LOC100809706 – Peptidase A1 domain-containing protein in Glycine max

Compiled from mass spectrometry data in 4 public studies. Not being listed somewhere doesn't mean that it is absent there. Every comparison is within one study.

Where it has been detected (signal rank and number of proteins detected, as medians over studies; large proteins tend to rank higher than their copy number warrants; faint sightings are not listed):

  seed | rank 990 of 3500 (1 study)
  alternative protein food | rank 1300 of 4300 (1 study)
  root | rank 2900 of 5500 (1 study)
  leaf | rank 3600 of 7200 (1 study)

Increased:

  flooding (2 days) vs non-flooded, in wild type, in roots including hypocotyl of 4-day-old soybean seedlings, cultivar Enrei: 5.4-fold (n=3)
  flooding (2 days) vs non-flooded, in mutant line, in roots including hypocotyl of 4-day-old soybean seedlings, flooding-tolerant mutant line: 4.3-fold (n=3)